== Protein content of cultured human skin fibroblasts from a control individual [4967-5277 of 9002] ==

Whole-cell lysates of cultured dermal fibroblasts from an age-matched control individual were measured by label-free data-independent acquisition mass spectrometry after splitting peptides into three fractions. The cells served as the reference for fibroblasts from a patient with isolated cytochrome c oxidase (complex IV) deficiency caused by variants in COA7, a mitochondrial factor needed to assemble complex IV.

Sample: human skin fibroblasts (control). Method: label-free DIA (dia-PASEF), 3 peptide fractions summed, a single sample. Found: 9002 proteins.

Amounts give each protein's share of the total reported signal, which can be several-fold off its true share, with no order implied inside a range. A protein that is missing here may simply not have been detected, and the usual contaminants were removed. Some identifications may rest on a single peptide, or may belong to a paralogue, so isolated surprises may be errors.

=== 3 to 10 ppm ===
Symbol,Protein name
A0A1B0GVF1,Uncharacterized protein
AATF,Protein AATF
ADAMTS5,A disintegrin and metalloproteinase with thrombospondin motifs 5
ADCY9,Adenylate cyclase type 9
AHSA1,Activator of 90 kDa heat shock protein ATPase homolog 1
AKAP10,"A-kinase anchor protein 10, mitochondrial"
ALG5,Dolichyl-phosphate beta-glucosyltransferase
AMACR,Alpha-methylacyl-CoA racemase
ANAPC1,Anaphase-promoting complex subunit 1
ANKRD40,Ankyrin repeat domain-containing protein 40
AP1G1,AP-1 complex subunit gamma-1
AP1S2,AP-1 complex subunit sigma-2
AP3M1,AP-3 complex subunit mu-1
AP4S1,AP-4 complex subunit sigma-1
ARB2A,Cotranscriptional regulator ARB2A
ARHGAP23,Rho GTPase-activating protein 23
ARHGAP5,Rho GTPase-activating protein 5
ARHGEF11,Rho guanine nucleotide exchange factor 11
ARHGEF6,Rho guanine nucleotide exchange factor 6
ARID1B,AT-rich interactive domain-containing protein 1B
ASB1,Ankyrin repeat and SOCS box protein 1
ATE1,Arginyl-tRNA--protein transferase 1
ATG14,Beclin 1-associated autophagy-related key regulator
ATG5,Autophagy protein 5
ATP13A3,Polyamine-transporting ATPase 13A3
BIN1,Myc box-dependent-interacting protein 1
BIRC6,Dual E2 ubiquitin-conjugating enzyme/E3 ubiquitin-protein ligase BIRC6
BMPER,BMP-binding endothelial regulator protein
BMPR2,Bone morphogenetic protein receptor type-2
BPNT2,"Golgi-resident adenosine 3',5'-bisphosphate 3'-phosphatase"
BRAF,Serine/threonine-protein kinase B-raf
BRMS1L,Breast cancer metastasis-suppressor 1-like protein
C19orf47,Uncharacterized protein C19orf47
C1orf21,Uncharacterized protein C1orf21
C2orf68,UPF0561 protein C2orf68
C5orf22,UPF0489 protein C5orf22
CAMSAP1,Calmodulin-regulated spectrin-associated protein 1
CARM1,Histone-arginine methyltransferase CARM1
CCBE1,Collagen and calcium-binding EGF domain-containing protein 1
CCDC117,Coiled-coil domain-containing protein 117
CCDC85A,Coiled-coil domain-containing protein 85A
CCNYL1,Cyclin-Y-like protein 1
CDC26,Anaphase-promoting complex subunit CDC26
CDC73,Parafibromin
CEBPD,CCAAT/enhancer-binding protein delta
CEBPZ,CCAAT/enhancer-binding protein zeta
CENATAC,Centrosomal AT-AC splicing factor
CENPU,Centromere protein U
CEP43,Centrosomal protein 43
CHCHD1,Small ribosomal subunit protein mS37
CHCHD2,Coiled-coil-helix-coiled-coil-helix domain-containing protein 2
CHM,Rab proteins geranylgeranyltransferase component A 1
CIBAR1,CBY1-interacting BAR domain-containing protein 1
CLP1,Polyribonucleotide 5'-hydroxyl-kinase Clp1
CLPTM1L,Lipid scramblase CLPTM1L
CLUH,Clustered mitochondria protein homolog
CMC4,Cx9C motif-containing protein 4
CNOT4,CCR4-NOT transcription complex subunit 4
COBLL1,Cordon-bleu protein-like 1
COL13A1,Collagen type XIII alpha 1 chain
COL4A2,Collagen alpha-2(IV) chain
COX8A,"Cytochrome c oxidase subunit 8A, mitochondrial"
CPNE8,Copine-8
CPSF2,Cleavage and polyadenylation specificity factor subunit 2
CREB1,Cyclic AMP-responsive element-binding protein 1
CSDC2,Cold shock domain-containing protein C2
CTU1,Cytoplasmic tRNA 2-thiolation protein 1
CUEDC1,CUE domain-containing protein 1
CYB5D2,Neuferricin
CYP20A1,Cytochrome P450 20A1
DACT1,Dapper homolog 1
DACT3,Dapper homolog 3
DAXX,Death domain-associated protein 6
DCUN1D5,DCN1-like protein 5
DDX19B,DEAD-box helicase 19B
DDX31,ATP-dependent DNA helicase DDX31
DDX39A,ATP-dependent RNA helicase DDX39A
DENND1A,DENN domain-containing protein 1A
DENND5A,DENN domain-containing protein 5A
DGKZ,Diacylglycerol kinase zeta
DHX29,ATP-dependent RNA helicase DHX29
DIS3,Exosome complex exonuclease RRP44
DISP2,Protein dispatched homolog 2
DKK1,Dickkopf-related protein 1
DLGAP4,Disks large-associated protein 4
E9PCH4,Rap guanine nucleotide exchange factor 6
ECSIT,"Evolutionarily conserved signaling intermediate in Toll pathway, mitochondrial"
ENKD1,Enkurin domain-containing protein 1
ERGIC3,Endoplasmic reticulum-Golgi intermediate compartment protein 3
EVA1A,Protein eva-1 homolog A
EXOC5,Exocyst complex component 5
EXOSC9,Exosome complex component RRP45
EXTL2,Exostosin-like 2
F3,Tissue factor
FABP3,"Fatty acid-binding protein, heart"
FIP1L1,Pre-mRNA 3'-end-processing factor FIP1
FRMD4A,FERM domain-containing protein 4A
FRYL,Protein furry homolog-like
FZD1,Frizzled-1
GABARAPL2,Gamma-aminobutyric acid receptor-associated protein-like 2
GALNT6,Polypeptide N-acetylgalactosaminyltransferase 6
GALT,Galactose-1-phosphate uridylyltransferase
GEMIN8,Gem-associated protein 8
GFAP,Glial fibrillary acidic protein
GGCX,Vitamin K-dependent gamma-carboxylase
GMIP,GEM-interacting protein
GNPNAT1,Glucosamine 6-phosphate N-acetyltransferase
GPATCH1,G patch domain-containing protein 1
GPATCH8,G patch domain-containing protein 8
GSE1,Genetic suppressor element 1
GSK3A,Glycogen synthase kinase-3 alpha
GSPT2,Eukaryotic peptide chain release factor GTP-binding subunit ERF3B
GSTA1,Glutathione S-transferase A1
GTF2E2,Transcription initiation factor IIE subunit beta
GTF2H1,General transcription factor IIH subunit 1
hCG_2043426,RNA helicase
HDAC3,Histone deacetylase 3
HDAC7,Histone deacetylase 7
HEATR1,HEAT repeat-containing protein 1
HEATR5B,HEAT repeat-containing protein 5B
HIP1R,Huntingtin-interacting protein 1-related protein
HM13,Signal peptide peptidase
HMBS,Porphobilinogen deaminase
HMGN4,High mobility group nucleosome-binding domain-containing protein 4
HPS6,BLOC-2 complex member HPS6
HSP90AA4P,Putative heat shock protein HSP 90-alpha A4
HSPB2,Heat shock protein beta-2
IDH3G,"Isocitrate dehydrogenase [NAD] subunit gamma, mitochondrial"
IDNK,Probable gluconokinase
IDUA,Alpha-L-iduronidase
IFT140,Intraflagellar transport protein 140 homolog
IFT20,Intraflagellar transport protein 20 homolog
IGLL5,Immunoglobulin lambda-like polypeptide 5
INTS13,Integrator complex subunit 13
IRF2BP1,Interferon regulatory factor 2-binding protein 1
IRS1,Insulin receptor substrate 1
JTB,Protein JTB
KANK1,KN motif and ankyrin repeat domains 1
KAT6A,Histone acetyltransferase KAT6A
KIAA1549,UPF0606 protein KIAA1549
KIF16B,Kinesin-like protein KIF16B
KIF20A,Kinesin-like protein KIF20A
KMT2C,Histone-lysine N-methyltransferase 2C
LAPTM4A,Lysosomal-associated transmembrane protein 4A
LATS1,Serine/threonine-protein kinase LATS1
LCA10,Putative lung carcinoma-associated protein 10
LDLRAP1,Low density lipoprotein receptor adapter protein 1
LRBA,Lipopolysaccharide-responsive and beige-like anchor protein
LSM5,U6 snRNA-associated Sm-like protein LSm5
LTBP1,Latent-transforming growth factor beta-binding protein 1
LTBR,Tumor necrosis factor receptor superfamily member 3
LTO1,Protein LTO1 homolog
MBOAT7,Membrane-bound acylglycerophosphatidylinositol O-acyltransferase MBOAT7
MCAT,"Malonyl-CoA-acyl carrier protein transacylase, mitochondrial"
MED25,Mediator of RNA polymerase II transcription subunit 25
MED29,Mediator of RNA polymerase II transcription subunit 29
METTL3,N(6)-adenosine-methyltransferase catalytic subunit METTL3
MFAP2,Microfibrillar-associated protein 2
MICA,MHC class I polypeptide-related sequence A
MICOS13,MICOS complex subunit MIC13
MIER1,Mesoderm induction early response protein 1
MKI67,Proliferation marker protein Ki-67
MMRN1,Multimerin-1
MPP1,55 kDa erythrocyte membrane protein
MRPS15,Small ribosomal subunit protein uS15m
MRPS18C,Small ribosomal subunit protein bS18m
MRTFB,Myocardin-related transcription factor B
MSH6,DNA mismatch repair protein Msh6
MTFMT,"Methionyl-tRNA formyltransferase, mitochondrial"
MTFR1L,Mitochondrial fission regulator 1-like
MTRF1,"Peptide chain release factor 1, mitochondrial"
NAA30,N-alpha-acetyltransferase 30
NACAD,NAC-alpha domain-containing protein 1
NCBP3,Nuclear cap-binding protein subunit 3
NCOR1,Nuclear receptor corepressor 1
NDUFAB1,"Acyl carrier protein, mitochondrial"
NEK1,Serine/threonine-protein kinase Nek1
NEK4,Serine/threonine-protein kinase Nek4
NEO1,Neogenin
NFATC2IP,NFATC2-interacting protein
NFKBIA,NF-kappa-B inhibitor alpha
NFYB,Nuclear transcription factor Y subunit beta
NIP7,60S ribosome subunit biogenesis protein NIP7 homolog
NIPAL3,NIPA-like protein 3
NME7,Nucleoside diphosphate kinase homolog 7
NMI,N-myc-interactor
NOL12,Nucleolar protein 12
NOL9,Polynucleotide 5'-hydroxyl-kinase NOL9
NRN1,Neuritin
NRP1,Neuropilin-1
NSMCE3,Non-structural maintenance of chromosomes element 3 homolog
OCIAD2,OCIA domain-containing protein 2
P3H4,Endoplasmic reticulum protein SC65
PARP10,Protein mono-ADP-ribosyltransferase PARP10
PCF11,Pre-mRNA cleavage complex 2 protein Pcf11
PDK1,"[Pyruvate dehydrogenase (acetyl-transferring)] kinase isozyme 1, mitochondrial"
PDSS2,All trans-polyprenyl-diphosphate synthase PDSS2
PHF12,PHD finger protein 12
PHF2,Lysine-specific demethylase PHF2
PHLDA2,Pleckstrin homology like domain family A member 2
PIK3C2A,Phosphatidylinositol 4-phosphate 3-kinase C2 domain-containing subunit alpha
PIK3R4,Phosphoinositide 3-kinase regulatory subunit 4
PISD,"Phosphatidylserine decarboxylase proenzyme, mitochondrial"
PITPNM3,Membrane-associated phosphatidylinositol transfer protein 3
PLEKHG4,Puratrophin-1
PLSCR1,Phospholipid scramblase 1
POLE4,DNA polymerase epsilon subunit 4
POLR2J,DNA-directed RNA polymerase II subunit RPB11-a
POLR3A,DNA-directed RNA polymerase III subunit RPC1
PPP2R1B,Serine/threonine-protein phosphatase 2A 65 kDa regulatory subunit A beta isoform
PRKAR2B,cAMP-dependent protein kinase type II-beta regulatory subunit
PRKCI,Protein kinase C iota type
PROS1,Vitamin K-dependent protein S
RACGAP1,Rac GTPase-activating protein 1
RAF1,RAF proto-oncogene serine/threonine-protein kinase
RAPGEF2,Rap guanine nucleotide exchange factor 2
RASA4,Ras GTPase-activating protein 4
RBCK1,RanBP-type and C3HC4-type zinc finger-containing protein 1
RBIS,Ribosomal biogenesis factor
RBM15B,Putative RNA-binding protein 15B
RBM24/RBM38,RNA-binding protein 24
RBM6,RNA-binding protein 6
RBM8A,RNA-binding protein 8A
RBPJ,Recombining binding protein suppressor of hairless
RELB,Transcription factor RelB
RFX2,DNA-binding protein RFX2
RHBDD3,Rhomboid domain-containing protein 3
RHEB,GTP-binding protein Rheb
RIF1,Telomere-associated protein RIF1
RINT1,RAD50-interacting protein 1
RNF126,E3 ubiquitin-protein ligase RNF126
RNF167,E3 ubiquitin-protein ligase RNF167
RNF220,E3 ubiquitin-protein ligase RNF220
RPP25,Ribonuclease P protein subunit p25
RPRD2,Regulation of nuclear pre-mRNA domain-containing protein 2
RTKN,Rhotekin
RUFY2,RUN and FYVE domain-containing protein 2
SAP30L,Histone deacetylase complex subunit SAP30L
SCAF1,"Splicing factor, arginine/serine-rich 19"
SCAF4,SR-related and CTD-associated factor 4
SCRN2,Secernin-2
SDC3,Syndecan-3
SEC24B,Protein transport protein Sec24B
SELENOS,Selenoprotein S
SFT2D2,Vesicle transport protein SFT2B
SHKBP1,SH3KBP1-binding protein 1
SHMT1,"Serine hydroxymethyltransferase, cytosolic"
SIPA1L2,Signal-induced proliferation-associated 1-like protein 2
SLC12A2,Solute carrier family 12 member 2
SLC30A6,Zinc transporter 6
SLC30A7,Zinc transporter 7
SLC35B2,Adenosine 3'-phospho 5'-phosphosulfate transporter 1
SLC4A1AP,Kanadaptin
SLC8A1,Sodium/calcium exchanger 1
SMARCAL1,SWI/SNF-related matrix-associated actin-dependent regulator of chromatin subfamily A-like protein 1
SNRNP27,U4/U6.U5 small nuclear ribonucleoprotein 27 kDa protein
SORBS2,Sorbin and SH3 domain-containing protein 2
SPEN,Msx2-interacting protein
SRBD1,S1 RNA-binding domain-containing protein 1
ST7,Suppressor of tumorigenicity 7 protein
STARD13,StAR-related lipid transfer protein 13
STK26,Serine/threonine-protein kinase 26
STX10,Syntaxin-10
STX16,Syntaxin-16
SURF6,Surfeit locus protein 6
SVBP,Small vasohibin-binding protein
SYNJ1,Synaptojanin-1
TAB2,TGF-beta-activated kinase 1 and MAP3K7-binding protein 2
TAOK2,Serine/threonine-protein kinase TAO2
TENT4B,Terminal nucleotidyltransferase 4B
TIGAR,"Fructose-2,6-bisphosphatase TIGAR"
TIMP3,Metalloproteinase inhibitor 3
TINAGL1,Tubulointerstitial nephritis antigen-like
TLK2,Serine/threonine-protein kinase tousled-like 2
TMEM184C,Transmembrane protein 184C
TMF1,TATA element modulatory factor
TNFRSF10D,Tumor necrosis factor receptor superfamily member 10D
TNIP1,TNFAIP3-interacting protein 1
TNIP2,TNFAIP3-interacting protein 2
TNS2,Tensin-2
TOR4A,Torsin-4A
TRAM1,Translocating chain-associated membrane protein 1
TRAPPC6B,Trafficking protein particle complex subunit 6B
TRIM47,E3 ubiquitin-protein ligase TRIM47
TSNAX,Translin-associated protein X
TTC7A,Tetratricopeptide repeat protein 7A
TTC8,Tetratricopeptide repeat protein 8
TULP3,Tubby-related protein 3
TYW3,tRNA wybutosine-synthesizing protein 3 homolog
UBAC1,Ubiquitin-associated domain-containing protein 1
UBR2,E3 ubiquitin-protein ligase UBR2
UPRT,Uracil phosphoribosyltransferase homolog
USP19,Ubiquitin carboxyl-terminal hydrolase 19
UVRAG,UV radiation resistance-associated gene protein
VIPAS39,Spermatogenesis-defective protein 39 homolog
VPS25,Vacuolar protein-sorting-associated protein 25
WAC,WW domain-containing adapter protein with coiled-coil
WDR24,GATOR2 complex protein WDR24
WDR44,WD repeat-containing protein 44
WDR46,WD repeat-containing protein 46
WDR55,WD repeat-containing protein 55
WFDC12,WAP four-disulfide core domain protein 12
ZFAND6,AN1-type zinc finger protein 6
ZFR,Zinc finger RNA-binding protein
ZFTRAF1,Zinc finger TRAF-type-containing protein 1
ZFY/ZFX,Zinc finger Y-chromosomal protein
ZFYVE21,Zinc finger FYVE domain-containing protein 21
ZNF148,Zinc finger protein 148
ZNF22,Zinc finger protein 22
ZNF316,Zinc finger protein 316
ZNF503,Zinc finger protein 503